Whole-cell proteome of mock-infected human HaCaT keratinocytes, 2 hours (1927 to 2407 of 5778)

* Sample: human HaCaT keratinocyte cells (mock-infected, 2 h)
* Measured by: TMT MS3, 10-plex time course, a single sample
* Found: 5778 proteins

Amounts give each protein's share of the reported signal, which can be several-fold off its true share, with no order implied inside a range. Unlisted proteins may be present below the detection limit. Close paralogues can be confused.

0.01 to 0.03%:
* AASDHPPT
* ABCF3
* ABI1
* ABI2
* ACAT2
* ACBD3
* ACBD5
* AFG3L2
* AGFG1
* AK4
* AKR7A2
* ALDH2
* ALDH4A1
* ALG5
* ALPP
* ANKLE2
* ANKMY2
* ANP32E
* AP2A2
* ARHGAP17
* ARHGAP35
* ARID2
* ARID4B
* ARMT1
* ARPC5L
* ATAD1
* ATOX1
* ATP2B1
* ATP2C1
* ATP5MG
* ATP5MJ
* ATP6V1D
* ATP6V1H
* B2M
* BCAM
* BCAS2
* BCL10
* BPNT1
* BTAF1
* C2CD5
* CALD1
* CAMSAP1
* CARMIL1
* CASP8
* CAVIN3
* CBR3
* CCDC186
* CCDC25
* CCDC91
* CCNB2
* CD46
* CDA
* CDC40
* CDH13
* CDK13
* CENPB
* CEP78
* CERT1
* CFAP20
* CFDP1
* CGAS
* CHD8
* CKAP2
* CLIC4
* CLSPN
* CMPK1
* CMTR1
* CNOT10
* CNOT3
* COG3
* COG5
* COIL
* COMMD10
* COMMD4
* COPS2
* CORO7
* COX7C
* CPSF7
* CPT2
* CRKL
* CRYBG3
* CSNK2A2
* CSTB
* CSTF2
* CTCF
* CTDP1
* CTSA
* CTSH
* CUL5
* CWC22
* DAAM1
* DCPS
* DCTN3
* DCTN4
* DCXR
* DECR1
* DENND10
* DHX37
* DHX57
* DIABLO
* DIS3L2
* DNAJC11
* DNMBP
* DOCK5
* DPYSL3
* DRG1
* DSN1
* DTD1
* DYNC2H1
* DYNLRB1
* ECT2
* EEFSEC
* EHBP1L1
* EIF1B
* EIF2AK4
* EIF2D
* EIF6
* ELOC
* ELP3
* EMC8
* ERLIN2
* ESYT1
* EWSR1
* EXOC3
* EXOC8
* EXOSC7
* EXOSC8
* F3
* FAF1
* FHOD1
* FMR1
* FNBP1L
* FNDC3A
* FOXRED1
* FXR2
* GALE
* GALNT7
* GATAD2B
* GET3
* GHITM
* GNAI2
* GNAS
* GNB2
* GNL1
* GOLIM4
* GPS1
* GPT2
* GRB2
* GRIPAP1
* GSK3B
* GTF2H1
* GTF3C5
* GYG1
* H1-10
* HADH
* HAT1
* HDAC1
* HEATR3
* HECTD3
* HERC1
* HMOX2
* HNRNPLL
* HOOK1
* HSPA4L
* IDH2
* IFIT1
* IFIT2
* IMP4
* INCENP
* INTS1
* INTS3
* ITPR2
* ITSN2
* KIAA1217
* KIF13B
* KIF1B
* KIFBP
* KPNA3
* LANCL1
* LARP4
* LBR
* LEMD3
* LEO1
* LGALS8
* LLGL1
* LMAN1
* LMAN2
* LNPEP
* LSM6
* LSM7
* LSS
* LTN1
* LYPLA2
* LZTFL1
* MAEA
* MAP2K2
* MAP3K7
* MAP4K5
* MAPKAPK2
* MBD2
* MCM10
* MED1
* MED16
* METAP1
* METTL3
* MFN1
* MFN2
* MGA
* MGME1
* MICAL3
* MIDEAS
* MIS18BP1
* MLKL
* MOCS3
* MOGS
* MORC3
* MPHOSPH6
* MPI
* MPP7
* MRPL1
* MRPL16
* MRPL19
* MRPL37
* MRPL44
* MRPL45
* MRPL9
* MRPS11
* MRPS12
* MRPS18B
* MRPS23
* MRPS34
* MRPS35
* MRPS7
* MT1A
* MT1E
* MTHFD2
* MTHFS
* MTIF2
* MYL12B
* MYL6B
* MYO9B
* NAE1
* NBAS
* NCOA3
* NCOA5
* NCOR1
* NDC1
* NDUFV2
* NDUFV3
* NECTIN1
* NEDD1
* NEDD4
* NEDD4L
* NEDD8
* NEK9
* NELFCD
* NF1
* NFAT5
* NFXL1
* NGDN
* NOL6
* NOP53
* NSA2
* NSMCE2
* NSRP1
* NT5C2
* NT5C3A
* NUCB2
* NUFIP1
* NUP210
* NUP35
* NUP37
* OCLN
* OCRL
* ORC1
* OSBPL11
* OSBPL8
* OTULIN
* OXA1L
* OXSR1
* PACSIN3
* PAFAH1B2
* PAPOLA
* PARVA
* PATL1
* PBDC1
* PCBP1
* PCK2
* PCNT
* PDCD5
* PDCL3
* PDE12
* PDHB
* PDIA6
* PDLIM4
* PDXK
* PFKFB3
* PFKL
* PHF3
* PIN1
* PIP4K2B
* PLCG1
* PLPBP
* PLRG1
* PNO1
* POFUT1
* POLD3
* POLE3
* POLR1B
* POLR3A
* POR
* PPIG
* PPIL2
* PPIL3
* PPP1R13L
* PPP1R18
* PPP1R7
* PPP2CB
* PPP2R1B
* PPP2R5A
* PPP3R1
* PPP6R3
* PPT1
* PRC1
* PRIM1
* PRKAR1A
* PRKCI
* PRKRIP1
* PRORP
* PRPF38B
* PRPS1
* PRPS2
* PRPSAP1
* PRPSAP2
* PSMB5
* PTGES2
* PTGR1
* PTMA
* PTPN13
* PTPN2
* PTRH2
* PUM1
* PUS1
* QSER1
* RAB13
* RAB35
* RABEPK
* RAI1
* RAP2B
* RBBP4
* RBM15
* RBM22
* RBM34
* RBM5
* RBM8A
* RCOR1
* REEP5
* REXO2
* RHOG
* RIGI
* RNASEH2A
* RNASEH2B
* RNF213
* RPA2
* RPL27
* RPLP1
* RPS27
* RPS28
* RPS6KA3
* RRM2
* RRP15
* RSL24D1
* S100A16
* SAAL1
* SCAF1
* SCAF8
* SCRIB
* SDE2
* SEC14L2
* SEL1L
* SEPTIN10
* SETD3
* SF3B5
* SF3B6
* SFSWAP
* SH3BGRL
* SH3BP4
* SIRT1
* SKA1
* SLAIN2
* SLC16A1
* SLC1A5
* SLC25A1
* SLC7A5
* SMAP
* SMC6
* SMG1
* SNCG
* SNU13
* SORD
* SPART
* SPC24
* SPECC1
* SPEN
* SPR
* SQSTM1
* SRFBP1
* SRP14
* SRRM1
* SSR4
* STAT6
* STK26
* STK38
* STOML2
* SUCLG2
* SUMO1
* SYNRG
* TACO1
* TAF6
* TANC1
* TASOR2
* TBC1D4
* TBCD
* TBK1
* TBL1XR1
* TCAF1
* TFB2M
* THOC1
* TIMM8A
* TIMM9
* TIPIN
* TKFC
* TLE4
* TMA16
* TMED4
* TMEM43
* TMOD1
* TMX2
* TOPBP1
* TRMT1L
* TSEN34
* TTF2
* TXLNG
* TXNDC9
* UAP1
* UBE2C
* UBE2D3
* UBE2M
* UBE2V2
* UBE4B
* UBR2
* UCHL5
* UFC1
* UFM1
* URB1
* USP22
* USP48
* UTP3
* VAC14
* VPS18
* VPS33A
* VPS39
* WDR11
* WDR33
* WDR46
* WDR47
* WTAP
* XAB2
* YAP1
* YARS2
* YES1
* YTHDC2
* YTHDF1
* YY1
* ZC3H13
* ZC3H7B
* ZFYVE16
* ZMPSTE24
* ZMYND8
* ZNF185
* ZNF326